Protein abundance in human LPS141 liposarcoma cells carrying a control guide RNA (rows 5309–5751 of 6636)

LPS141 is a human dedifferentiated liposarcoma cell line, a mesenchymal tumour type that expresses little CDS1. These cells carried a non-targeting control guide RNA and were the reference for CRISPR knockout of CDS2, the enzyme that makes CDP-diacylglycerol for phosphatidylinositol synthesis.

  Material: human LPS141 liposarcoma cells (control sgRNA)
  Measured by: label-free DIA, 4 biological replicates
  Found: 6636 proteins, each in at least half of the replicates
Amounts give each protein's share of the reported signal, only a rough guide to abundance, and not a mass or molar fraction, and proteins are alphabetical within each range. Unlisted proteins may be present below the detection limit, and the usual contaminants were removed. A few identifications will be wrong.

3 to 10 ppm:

  ABHD13
  ABL1
  ACADS
  ACBD5
  ACOX3
  ACTR5
  AFAP1L1
  AGO1
  ALDH1L1
  ALDH1L2
  ALDH5A1
  ALPL
  AMN1
  AMOTL2
  ANAPC5
  ANK2/ANK3
  ANKRD44
  ANKRD50
  AP4S1
  APBB1
  APC
  APOBEC3D
  APOL1
  APTX
  ARAF
  ARAP3
  ARHGAP21
  ARHGAP26
  ARHGEF18
  ARL4C
  ARMC10
  ARRB1
  ASAP2
  ASXL2
  ATF7
  ATP11A
  ATP4A
  BAK1
  BHLHE41
  BICRA
  BIRC2
  BRD1
  BRD7
  BRK1
  BRMS1L
  BTBD2
  BUB1B
  C15orf39
  C18orf21
  C1R
  C2CD2
  C2CD4C
  C2CD5
  C7orf25
  CALCOCO2
  CAPN7
  CARD11
  CARNMT1
  CCDC183
  CCDC77
  CCNB2
  CCNL2
  CCSER2
  CCZ1B/CCZ1
  CDAN1
  CDC45
  CDK17
  CDKN2AIPNL
  CELF2
  CENPF
  CENPU
  CEP192
  CEP41
  CEP55
  CEP78
  CFAP410
  CGNL1
  CHEK2
  CIB1
  CLDND1
  CLMN
  CLOCK
  CMPK2
  CMTR2
  CNEP1R1
  COA1
  COMMD10
  COQ7
  COQ8A
  COQ8B
  COX14
  CPA4
  CPEB4
  CPXM1
  CRBN
  CTNNAL1
  CUEDC2
  CYB561D2
  CYHR1
  CYP51A1
  CYTH3/CYTH1
  DCAF11
  DCAF5
  DDR2
  DDX60
  DEF6
  DENND3
  DGUOK
  DMD
  DNAH6
  DNAJB14
  DOCK6
  DPH1
  DPY19L3
  DTNBP1
  DTWD2
  DYRK1A
  EAPP
  EDRF1
  EFEMP1
  EGLN1
  ELF2
  EP300
  EPM2AIP1
  ERF
  ERICH1
  ESM1
  FADS2
  FAM171A2
  FAM177A1
  FAM76A
  FAS
  FAT1
  FBRS
  FCGRT
  FERMT1
  FIRRM
  FIZ1
  FKBP7
  FNDC3A
  FOXP4
  FUCA1
  G6PC3
  GALNT1
  GALNT10
  GALNT14
  GATC
  GMFG
  GMIP
  GOLGA1
  GOLGA5
  GPATCH1
  GPATCH11
  GPBP1L1
  GRK6
  GRPEL2
  GSKIP
  GTPBP2
  GTPBP3
  GTPBP8
  GXYLT1
  H6PD
  HABP4
  HAUS5
  HAUS6
  HDHD3
  HEATR5B
  HERPUD1
  HOMER1
  HPS5
  HRH1
  HSPA2
  HUS1
  IFNGR1
  IGFN1
  ILRUN
  INPP1
  INPP4A
  INPP5K
  INTS2
  INTS6
  IREB2
  ITGA9
  ITPR1
  ITPRIP
  JCAD
  JMY
  KANK1
  KANSL1
  KCTD10
  KCTD14
  KCTD9
  KDM1B
  KIAA1671
  KIF20B
  KIF3B
  KIN
  KLF13
  KNL1
  KPTN
  L1CAM
  LAMTOR3
  LAYN
  LDLRAP1
  LIPE
  LONP2
  LRP10
  LRP2
  LRRC15
  LRRC8D
  LTBP3
  LTBR
  MAGED1
  MALT1
  MAN1B1
  MANBAL
  MAP3K3/MAP3K2
  MAP4K2
  MAPT
  MCC
  MCUB
  MED22
  MED8
  METTL9
  MFSD1
  MGST3
  Mgu
  MIDEAS
  MIOS
  MIPEP
  MIS12
  MOCS3
  MRPL28
  MRPL57
  MTFR1
  MTMR14
  MTMR3
  MYO9A
  NANP
  NBR1
  NCAPH2
  NCOA2
  NDFIP2
  NDUFS4
  NDUFS6
  NEU1
  NEU3
  NFIA
  NFIB/NFIC
  NFYA
  NHSL2
  NIPA1
  NKTR
  NLGN4X/NLGN4Y
  NOS1
  NR2C1
  NR2F6
  NUMBL
  ORC1
  OSGEPL1
  OTUD7B
  OXSM
  PABIR2
  PAN2
  PARP12
  PARP2
  PASK
  PDE8A
  PDGFRB
  PDZD4/PDZRN3
  PDZD8
  PET100
  PEX1
  PFKFB3
  PGM2L1
  PHF20L1
  PHF21A
  PHF3
  PHKA1
  PIK3CA
  PIK3CD
  PIP4K2B
  PISD
  PJA1
  PLAAT3
  PLAT
  PLCL1
  PLEKHM2
  PLPP3
  PLSCR3
  PLXNA2
  PLXND1
  PMM1
  PNKD
  PNMA2
  POGK
  POLR2I
  POLR3E
  POMGNT2
  PPP2R5A
  PRKD3/PRKD1
  PRKRIP1
  PRMT9
  PRORP
  PRR11
  PRRX1
  PTER
  PTPRM
  PTTG1/PTTG2
  PWWP3A
  PYROXD1
  RAB22A
  RAD54L2
  RALBP1
  RAP2A
  RASSF7
  RBPMS
  RDH10
  RECQL4
  REXO4
  RFFL
  RGL2
  RHOF
  RHPN2
  RMND1
  RNASEH1
  RNASEH2C
  RNF138
  RNF169
  RNPC3
  ROR2
  RPP38
  RSRC1
  RUNX2
  SAMD4B
  SCAMP4
  SCAPER
  SCARB1
  SDK2
  SEC14L2
  SELENON
  SEMA7A
  SERINC3
  SERPINA11
  SESN2
  SEZ6L2
  SH3D19
  SHKBP1
  SHPRH
  SINHCAF
  SIPA1L3
  SIRPA
  SLC15A4
  SLC16A7
  SLC19A1
  SLC1A4
  SLC25A25
  SLC25A36
  SLC26A2
  SLC38A2
  SLC41A3
  SLC47A2
  SLC52A2
  SLC5A6
  SLC9A1
  SLCO3A1
  SMAD1
  SMG5
  SMIM13
  SNX16
  SNX30
  SOS1
  SOX2
  SPRYD7
  STARD13
  STEAP3
  SUPT7L
  SYDE1
  TADA3
  TAF6
  TAF9
  TAPT1
  TCEAL8
  TDRKH
  TDRP
  THAP11
  TIPIN
  TMEM131
  TMEM160
  TMEM201
  TMEM51
  TMEM59
  TMOD2
  TMT1B
  TMUB1
  TNC
  TOLLIP
  TOR4A
  TRAF3IP1
  TRAPPC1
  TRAPPC10
  TRIM56
  TRIML2
  TRPS1
  TSEN2
  TSPAN14
  TTC17
  TTK
  TTPAL
  TUBB1
  TUBGCP5
  UBE2J1
  UBE3B
  UBR2
  UCKL1
  UHRF2
  USP12
  USP28
  VARS2
  VPS13D
  VPS53
  VTI1A
  WDR20
  WDR89
  WIPI1
  WWC2
  XPA
  XPC
  XPR1
  YIPF3
  YOD1
  ZBTB11
  ZDHHC3
  ZFHX3
  ZFYVE1
  ZFYVE21
  ZFYVE27
  ZHX1
  ZHX2
  ZNF106
  ZNF574
  ZNF618
  ZNFX1